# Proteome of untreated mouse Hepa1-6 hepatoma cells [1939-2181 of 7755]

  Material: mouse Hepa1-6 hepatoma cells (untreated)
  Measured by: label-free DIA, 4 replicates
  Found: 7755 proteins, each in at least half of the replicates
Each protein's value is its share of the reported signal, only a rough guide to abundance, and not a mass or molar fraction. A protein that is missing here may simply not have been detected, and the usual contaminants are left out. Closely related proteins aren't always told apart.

  Abcc2 – ATP-binding cassette sub-family C member 2 [Q8VI47]	68 ppm
  Mettl25b – Methyltransferase-like protein 25B [Q8BZG5]	68 ppm
  Stom – Stomatin [P54116]	68 ppm
  Fkbp5 – Peptidyl-prolyl cis-trans isomerase FKBP5 [Q64378]	68 ppm
  Dglucy – D-glutamate cyclase, mitochondrial [Q8BH86]	68 ppm
  Wasl – Actin nucleation-promoting factor WASL [Q91YD9]	68 ppm
  Cryz – Quinone oxidoreductase [P47199]	68 ppm
  Inf2 – Inverted formin-2 [Q0GNC1]	68 ppm
  Dock4 – Dedicator of cytokinesis protein 4 [P59764]	68 ppm
  Lypla1 – Acyl-protein thioesterase 1 [P97823]	68 ppm
  Parn – Poly(A)-specific ribonuclease PARN [Q8VDG3]	68 ppm
  Fam3c – Protein FAM3C [Q91VU0]	68 ppm
  Cluh – Clustered mitochondria protein homolog [Q5SW19]	67 ppm
  Gsdmd – Gasdermin-D [Q9D8T2]	67 ppm
  Pikfyve – 1-phosphatidylinositol 3-phosphate 5-kinase [Q9Z1T6]	67 ppm
  Mvb12a – Multivesicular body subunit 12A [Q78HU3]	67 ppm
  Acad9 – Complex I assembly factor ACAD9, mitochondrial [Q8JZN5]	67 ppm
  Rnf128 – E3 ubiquitin-protein ligase RNF128 [Q9D304]	67 ppm
  Sntb1 – Beta-1-syntrophin [Q99L88]	67 ppm
  Rab22a – Ras-related protein Rab-22A [P35285]	67 ppm
  Rrm2 – Ribonucleoside-diphosphate reductase subunit M2 [P11157]	67 ppm
  Scamp3 – Secretory carrier-associated membrane protein 3 [O35609]	67 ppm
  Igf2bp1 – Insulin-like growth factor 2 mRNA-binding protein 1 [O88477]	67 ppm
  Eps15l1 – Epidermal growth factor receptor substrate 15-like 1 [Q60902]	67 ppm
  Atp1b3 – Sodium/potassium-transporting ATPase subunit beta-3 [P97370]	67 ppm
  Lactb – Serine beta-lactamase-like protein LACTB, mitochondrial [Q9EP89]	67 ppm
  Tbl2 – Transducin beta-like protein 2 [Q9R099]	67 ppm
  Xpot – Exportin-T [Q9CRT8]	67 ppm
  Ero1a – ERO1-like protein alpha [Q8R180]	67 ppm
  Plcd3 – 1-phosphatidylinositol 4,5-bisphosphate phosphodiesterase delta-3 [Q8K2J0]	67 ppm
  Pdss2 – All trans-polyprenyl-diphosphate synthase PDSS2 [Q33DR3]	67 ppm
  Ranbp3 – Ran-binding protein 3 [Q9CT10]	67 ppm
  Nostrin – Nostrin [Q6WKZ7]	67 ppm
  Ttc1 – Tetratricopeptide repeat protein 1 [Q91Z38]	66 ppm
  Abi1 – Abl interactor 1 [Q8CBW3]	66 ppm
  Eml1 – Echinoderm microtubule-associated protein-like 1 [Q05BC3]	66 ppm
  Sh3bgrl – Adapter Sh3bgrl [Q9JJU8]	66 ppm
  Setd3 – Actin-histidine N-methyltransferase [Q91WC0]	66 ppm
  Ppil4 – Peptidyl-prolyl cis-trans isomerase-like 4 [Q9CXG3]	66 ppm
  Ufc1 – Ubiquitin-fold modifier-conjugating enzyme 1 [Q9CR09]	66 ppm
  Mtx1 – Metaxin-1 [P47802]	66 ppm
  Apip – Methylthioribulose-1-phosphate dehydratase [Q9WVQ5]	66 ppm
  Kif2a – Kinesin-like protein KIF2A [P28740]	66 ppm
  Lyar – Cell growth-regulating nucleolar protein [Q08288]	66 ppm
  Usp25 – Ubiquitin carboxyl-terminal hydrolase 25 [P57080]	66 ppm
  Zw10 – Centromere/kinetochore protein zw10 homolog [O54692]	66 ppm
  Adarb1 – Double-stranded RNA-specific editase 1 [Q91ZS8]	66 ppm
  Edem3 – ER degradation-enhancing alpha-mannosidase-like protein 3 [Q2HXL6]	66 ppm
  Srsf9 – Serine/arginine-rich splicing factor 9 [Q9D0B0]	66 ppm
  Zc3h15 – Zinc finger CCCH domain-containing protein 15 [Q3TIV5]	66 ppm
  Lpin2 – Phosphatidate phosphatase LPIN2 [Q99PI5]	66 ppm
  Crip2 – Cysteine-rich protein 2 [Q9DCT8]	66 ppm
  Emc1 – ER membrane protein complex subunit 1 [Q8C7X2]	66 ppm
  Nup107 – Nuclear pore complex protein Nup107 [Q8BH74]	66 ppm
  Wdr18 – WD repeat-containing protein 18 [Q4VBE8]	66 ppm
  Swi5 – DNA repair protein SWI5 homolog [Q8K3D3]	66 ppm
  Dock1 – Dedicator of cytokinesis protein 1 [Q8BUR4]	66 ppm
  F11r – Junctional adhesion molecule A [O88792]	66 ppm
  Unc119b – Protein unc-119 homolog B [Q8C4B4]	66 ppm
  Fbxo6 – F-box only protein 6 [Q9QZN4]	66 ppm
  Tmem256 – Transmembrane protein 256 [Q5F285]	66 ppm
  Abca3 – Phospholipid-transporting ATPase ABCA3 [Q8R420]	66 ppm
  Abhd14b – Putative protein-lysine deacylase ABHD14B [Q8VCR7]	66 ppm
  Ube2b – Ubiquitin-conjugating enzyme E2 B [P63147]	66 ppm
  Hpgds – Hematopoietic prostaglandin D synthase [Q9JHF7]	66 ppm
  Ube2z – Ubiquitin-conjugating enzyme E2 Z [Q3UE37]	66 ppm
  Cfl2 – Cofilin-2 [P45591]	66 ppm
  Kpna3 – Importin subunit alpha-4 [O35344]	65 ppm
  Ppm1f – Protein phosphatase 1F [Q8CGA0]	65 ppm
  Shoc2 – Leucine-rich repeat protein SHOC-2 [O88520]	65 ppm
  Eny2 – Transcription and mRNA export factor ENY2 [Q9JIX0]	65 ppm
  Nop10 – H/ACA ribonucleoprotein complex subunit 3 [Q9CQS2]	65 ppm
  Ide – Insulin-degrading enzyme [Q9JHR7]	65 ppm
  Pgls – 6-phosphogluconolactonase [Q9CQ60]	65 ppm
  Me2 – NAD-dependent malic enzyme, mitochondrial [Q99KE1]	65 ppm
  Gabarap – Gamma-aminobutyric acid receptor-associated protein [Q9DCD6]	65 ppm
  Tpk1 – Thiamine pyrophosphokinase 1 [Q9R0M5]	65 ppm
  Gale – UDP-glucose 4-epimerase [Q8R059]	65 ppm
  Rcn2 – Reticulocalbin-2 [Q8BP92]	65 ppm
  Dcaf8 – DDB1- and CUL4-associated factor 8 [Q8N7N5]	65 ppm
  Rigi – Antiviral innate immune response receptor RIG-I [Q6Q899]	65 ppm
  Capn1 – Calpain-1 catalytic subunit [O35350]	65 ppm
  Ppan – Suppressor of SWI4 1 homolog [Q91YU8]	65 ppm
  Kif2c – Kinesin-like protein KIF2C [Q922S8]	64 ppm
  Smc4 – Structural maintenance of chromosomes protein 4 [Q8CG47]	64 ppm
  Gprc5a – Retinoic acid-induced protein 3 [Q8BHL4]	64 ppm
  Ccnt1 – Cyclin-T1 [Q9QWV9]	64 ppm
  Tjap1 – Tight junction-associated protein 1 [Q9DCD5]	64 ppm
  Dnajc1 – DnaJ homolog subfamily C member 1 [Q61712]	64 ppm
  Rprd1b – Regulation of nuclear pre-mRNA domain-containing protein 1B [Q9CSU0]	64 ppm
  Vasp – Vasodilator-stimulated phosphoprotein [P70460]	64 ppm
  Lnpep – Leucyl-cystinyl aminopeptidase [Q8C129]	64 ppm
  Cmc1 – COX assembly mitochondrial protein homolog [Q9CPZ8]	64 ppm
  Map2k4 – Dual specificity mitogen-activated protein kinase kinase 4 [P47809]	64 ppm
  Smurf1 – E3 ubiquitin-protein ligase SMURF1 [Q9CUN6]	64 ppm
  Smarcb1 – SWI/SNF-related matrix-associated actin-dependent regulator of chromatin subfamily B member 1 [Q9Z0H3]	64 ppm
  Gne – Bifunctional UDP-N-acetylglucosamine 2-epimerase/N-acetylmannosamine kinase [Q91WG8]	64 ppm
  Dph5 – Diphthine methyl ester synthase [Q9CWQ0]	64 ppm
  Cops8 – COP9 signalosome complex subunit 8 [Q8VBV7]	64 ppm
  Rpa3 – Replication protein A 14 kDa subunit [Q9CQ71]	64 ppm
  Mgst3 – Glutathione S-transferase 3, mitochondrial [Q9CPU4]	64 ppm
  Pfkm – ATP-dependent 6-phosphofructokinase, muscle type [P47857]	64 ppm
  Sltm – SAFB-like transcription modulator [Q8CH25]	64 ppm
  Sucla2 – Succinate--CoA ligase [ADP-forming] subunit beta, mitochondrial [Q9Z2I9]	64 ppm
  Fyco1 – FYVE and coiled-coil domain-containing protein 1 [Q8VDC1]	64 ppm
  Prpf40a – Pre-mRNA-processing factor 40 homolog A [Q9R1C7]	64 ppm
  Hspb8 – Heat shock protein beta-8 [Q9JK92]	63 ppm
  Uxt – Protein UXT [Q9WTZ0]	63 ppm
  Snx12 – Sorting nexin-12 [O70493]	63 ppm
  Otulin – Ubiquitin thioesterase otulin [Q3UCV8]	63 ppm
  Cltb – Clathrin light chain B [Q6IRU5]	63 ppm
  Lims1 – LIM and senescent cell antigen-like-containing domain protein 1 [Q99JW4]	63 ppm
  Exoc6 – Exocyst complex component 6 [Q8R313]	63 ppm
  Cyfip1 – Cytoplasmic FMR1-interacting protein 1 [Q7TMB8]	63 ppm
  Vps36 – Vacuolar protein-sorting-associated protein 36 [Q91XD6]	63 ppm
  Afg3l2 – Mitochondrial inner membrane m-AAA protease component AFG3L2 [Q8JZQ2]	63 ppm
  Slc12a9 – Solute carrier family 12 member 9 [Q99MR3]	63 ppm
  Cstf1 – Cleavage stimulation factor subunit 1 [Q99LC2]	63 ppm
  Ranbp2 – E3 SUMO-protein ligase RanBP2 [Q9ERU9]	63 ppm
  Ppp6c – Serine/threonine-protein phosphatase 6 catalytic subunit [Q9CQR6]	63 ppm
  Capg – Macrophage-capping protein [P24452]	63 ppm
  Ptcd3 – Small ribosomal subunit protein mS39 [Q14C51]	63 ppm
  Mavs – Mitochondrial antiviral-signaling protein [Q8VCF0]	63 ppm
  Bcl2l13 – Bcl-2-like protein 13 [P59017]	63 ppm
  Tmem33 – Transmembrane protein 33 [Q9CR67]	63 ppm
  Steap3 – Metalloreductase STEAP3 [Q8CI59]	63 ppm
  Rnf2 – E3 ubiquitin-protein ligase RING2 [Q9CQJ4]	62 ppm
  Ndufa5 – NADH dehydrogenase [ubiquinone] 1 alpha subcomplex subunit 5 [Q9CPP6]	62 ppm
  Cat – Catalase [P24270]	62 ppm
  Pus10 – tRNA pseudouridine synthase Pus10 [Q9D3U0]	62 ppm
  Dync1li1 – Cytoplasmic dynein 1 light intermediate chain 1 [Q8R1Q8]	62 ppm
  Atad1 – Outer mitochondrial transmembrane helix translocase [Q9D5T0]	62 ppm
  Nomo1 – BOS complex subunit NOMO1 [Q6GQT9]	62 ppm
  Ppt1 – Palmitoyl-protein thioesterase 1 [O88531]	62 ppm
  Pip4k2c – Phosphatidylinositol 5-phosphate 4-kinase type-2 gamma [Q91XU3]	62 ppm
  Manba – Beta-mannosidase [Q8K2I4]	62 ppm
  Sarg – Specifically androgen-regulated gene protein [Q8BI29]	62 ppm
  Fam162a – Protein FAM162A [Q9D6U8]	62 ppm
  G3bp2 – Ras GTPase-activating protein-binding protein 2 [P97379]	62 ppm
  Npc1 – NPC intracellular cholesterol transporter 1 [O35604]	62 ppm
  Elac2 – Zinc phosphodiesterase ELAC protein 2 [Q80Y81]	62 ppm
  Fancd2 – Fanconi anemia group D2 protein homolog [Q80V62]	62 ppm
  Igbp1 – Immunoglobulin-binding protein 1 [Q61249]	62 ppm
  Ppa2 – Inorganic pyrophosphatase 2, mitochondrial [Q91VM9]	62 ppm
  Pnkp – Bifunctional polynucleotide phosphatase/kinase [Q9JLV6]	62 ppm
  Ppil3 – Peptidyl-prolyl cis-trans isomerase-like 3 [Q9D6L8]	62 ppm
  Luzp1 – Leucine zipper protein 1 [Q8R4U7]	62 ppm
  Gripap1 – GRIP1-associated protein 1 [Q8VD04]	62 ppm
  Ftsj3 – pre-rRNA 2'-O-ribose RNA methyltransferase FTSJ3 [Q9DBE9]	62 ppm
  Tomm70 – Mitochondrial import receptor subunit TOM70 [Q9CZW5]	62 ppm
  Stard10 – START domain-containing protein 10 [Q9JMD3]	62 ppm
  Dmwd – Dystrophia myotonica WD repeat-containing protein [Q08274]	62 ppm
  Czib – CXXC motif containing zinc binding protein [Q8BHG2]	62 ppm
  Pip4p2 – Type 2 phosphatidylinositol 4,5-bisphosphate 4-phosphatase [Q9CZX7]	61 ppm
  Csde1 – Cold shock domain-containing protein E1 [Q91W50]	61 ppm
  Parva – Alpha-parvin [Q9EPC1]	61 ppm
  Agfg1 – Arf-GAP domain and FG repeat-containing protein 1 [Q8K2K6]	61 ppm
  Pdcl3 – Phosducin-like protein 3 [Q8BVF2]	61 ppm
  Tmem11 – Transmembrane protein 11, mitochondrial [Q8BK08]	61 ppm
  Gabarapl2 – Gamma-aminobutyric acid receptor-associated protein-like 2 [P60521]	61 ppm
  Ndufb10 – NADH dehydrogenase [ubiquinone] 1 beta subcomplex subunit 10 [Q9DCS9]	61 ppm
  Arg2 – Arginase-2, mitochondrial [O08691]	61 ppm
  Dnaaf10 – Dynein axonemal assembly factor 10 [Q8BGF3]	61 ppm
  Mrps9 – Small ribosomal subunit protein uS9m [Q9D7N3]	61 ppm
  Stau1 – Double-stranded RNA-binding protein Staufen homolog 1 [Q9Z108]	61 ppm
  Ndufb5 – NADH dehydrogenase [ubiquinone] 1 beta subcomplex subunit 5, mitochondrial [Q9CQH3]	61 ppm
  Ethe1 – Persulfide dioxygenase ETHE1, mitochondrial [Q9DCM0]	60 ppm
  Kmt2a – Histone-lysine N-methyltransferase 2A [P55200]	60 ppm
  Alg2 – Alpha-1,3/1,6-mannosyltransferase ALG2 [Q9DBE8]	60 ppm
  Fhl3 – Four and a half LIM domains protein 3 [Q9R059]	60 ppm
  Prkaca – cAMP-dependent protein kinase catalytic subunit alpha [P05132]	60 ppm
  Acat1 – Acetyl-CoA acetyltransferase, mitochondrial [Q8QZT1]	60 ppm
  Sec16a – Protein transport protein Sec16A [E9QAT4]	60 ppm
  Rpa2 – Replication protein A 32 kDa subunit [Q62193]	60 ppm
  Oxr1 – Oxidation resistance protein 1 [Q4KMM3]	60 ppm
  Dcps – m7GpppX diphosphatase [Q9DAR7]	60 ppm
  Pmpca – Mitochondrial-processing peptidase subunit alpha [Q9DC61]	60 ppm
  Vps25 – Vacuolar protein-sorting-associated protein 25 [Q9CQ80]	60 ppm
  Rrs1 – Ribosome biogenesis regulatory protein homolog [Q9CYH6]	60 ppm
  Nup133 – Nuclear pore complex protein Nup133 [Q8R0G9]	60 ppm
  Atp11b – Phospholipid-transporting ATPase IF [Q6DFW5]	60 ppm
  Mkln1 – Muskelin [O89050]	60 ppm
  Ube2t – Ubiquitin-conjugating enzyme E2 T [Q9CQ37]	60 ppm
  Bpnt2 – Golgi-resident adenosine 3',5'-bisphosphate 3'-phosphatase [Q80V26]	60 ppm
  Rragc – Ras-related GTP-binding protein C [Q99K70]	60 ppm
  Wbp2 – WW domain-binding protein 2 [P97765]	60 ppm
  Oga – Protein O-GlcNAcase [Q9EQQ9]	60 ppm
  Acsl6 – Long-chain-fatty-acid--CoA ligase 6 [Q91WC3]	60 ppm
  Znfx1 – NFX1-type zinc finger-containing protein 1 [Q8R151]	60 ppm
  Taok1 – Serine/threonine-protein kinase TAO1 [Q5F2E8]	60 ppm
  Scd2 – Stearoyl-CoA desaturase 2 [P13011]	60 ppm
  Lss – Lanosterol synthase [Q8BLN5]	59 ppm
  Ap1s1 – AP-1 complex subunit sigma-1A [P61967]	59 ppm
  Msmo1 – Methylsterol monooxygenase 1 [Q9CRA4]	59 ppm
  Utp15 – U3 small nucleolar RNA-associated protein 15 homolog [Q8C7V3]	59 ppm
  Rpf2 – Ribosome production factor 2 homolog [Q9JJ80]	59 ppm
  Edc3 – Enhancer of mRNA-decapping protein 3 [Q8K2D3]	59 ppm
  Acsf2 – Medium-chain acyl-CoA ligase ACSF2, mitochondrial [Q8VCW8]	59 ppm
  Tp53bp1 – TP53-binding protein 1 [P70399]	59 ppm
  Sh3glb1 – Endophilin-B1 [Q9JK48]	59 ppm
  Ndfip1 – NEDD4 family-interacting protein 1 [Q8R0W6]	59 ppm
  Dera – Deoxyribose-phosphate aldolase [Q91YP3]	59 ppm
  Ccnd3 – G1/S-specific cyclin-D3 [P30282]	59 ppm
  Safb2 – Scaffold attachment factor B2 [Q80YR5]	59 ppm
  Ermp1 – Endoplasmic reticulum metallopeptidase 1 [Q3UVK0]	59 ppm
  Tiprl – TIP41-like protein [Q8BH58]	59 ppm
  Pigs – GPI-anchor transamidase component PIGS [Q6PD26]	59 ppm
  Mrpl45 – Large ribosomal subunit protein mL45 [Q9D0Q7]	59 ppm
  Dhcr24 – Delta(24)-sterol reductase [Q8VCH6]	59 ppm
  Cenpv – Centromere protein V [Q9CXS4]	59 ppm
  Macf1 – Microtubule-actin cross-linking factor 1, isoforms 1/2/3/4 [Q9QXZ0]	59 ppm
  Qdpr – Dihydropteridine reductase [Q8BVI4]	59 ppm
  Prmt5 – Protein arginine N-methyltransferase 5 [Q8CIG8]	59 ppm
  Kbtbd4 – Kelch repeat and BTB domain-containing protein 4 [Q8R179]	59 ppm
  Trmt5 – tRNA (guanine(37)-N(1))-methyltransferase [Q9D0C4]	59 ppm
  Supt6h – Transcription elongation factor SPT6 [Q62383]	59 ppm
  Zfp62 – Zinc finger protein 62 [Q8C827]	59 ppm
  Exosc10 – Exosome complex component 10 [P56960]	59 ppm
  Stt3b – Dolichyl-diphosphooligosaccharide--protein glycosyltransferase subunit STT3B [Q3TDQ1]	59 ppm
  Atp5mg – ATP synthase F(0) complex subunit g, mitochondrial [Q9CPQ8]	58 ppm
  Gclc – Glutamate--cysteine ligase catalytic subunit [P97494]	58 ppm
  Smarcc2 – SWI/SNF complex subunit SMARCC2 [Q6PDG5]	58 ppm
  Rhot1 – Mitochondrial Rho GTPase 1 [Q8BG51]	58 ppm
  Mrps23 – Small ribosomal subunit protein mS23 [Q8VE22]	58 ppm
  Jag1 – Protein jagged-1 [Q9QXX0]	58 ppm
  Gtf2e1 – General transcription factor IIE subunit 1 [Q9D0D5]	58 ppm
  Rfc5 – Replication factor C subunit 5 [Q9D0F6]	58 ppm
  Wdr5 – WD repeat-containing protein 5 [P61965]	58 ppm
  Srprb – Signal recognition particle receptor subunit beta [P47758]	58 ppm
  Cnbp – CCHC-type zinc finger nucleic acid binding protein [P53996]	58 ppm
  Il1rn – Interleukin-1 receptor antagonist protein [P25085]	58 ppm
  Gpx1 – Glutathione peroxidase 1 [P11352]	58 ppm
  Brox – BRO1 domain-containing protein BROX [Q8K2Q7]	58 ppm
  Abcd2 – ATP-binding cassette sub-family D member 2 [Q61285]	58 ppm
  Slc44a1 – Choline transporter-like protein 1 [Q6X893]	58 ppm
  Micos13 – MICOS complex subunit MIC13 [Q8R404]	58 ppm
  Prkab1 – 5'-AMP-activated protein kinase subunit beta-1 [Q9R078]	58 ppm
  Fam107b – Protein FAM107B [Q3TGF2]	58 ppm
  Pik3c3 – Phosphatidylinositol 3-kinase catalytic subunit type 3 [Q6PF93]	58 ppm
  Afg2a – ATPase family gene 2 protein homolog A [Q3UMC0]	58 ppm
  Baz1b – Tyrosine-protein kinase BAZ1B [Q9Z277]	58 ppm
  Dync1i2 – Cytoplasmic dynein 1 intermediate chain 2 [O88487]	58 ppm
  Marf1 – Meiosis regulator and mRNA stability factor 1 [Q8BJ34]	58 ppm